**GLYMA_05G037500, 1-deoxy-D-xylulose-5-phosphate reductoisomerase, Glycine max**

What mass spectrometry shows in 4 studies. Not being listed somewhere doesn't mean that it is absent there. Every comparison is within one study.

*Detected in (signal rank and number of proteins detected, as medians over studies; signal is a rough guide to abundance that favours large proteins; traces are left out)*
  radicle	#450 of 3100 (1 study)
  leaf	#870 of 4500 (2 studies, 740 to 1000)
  root	#1400 of 5500 (1 study)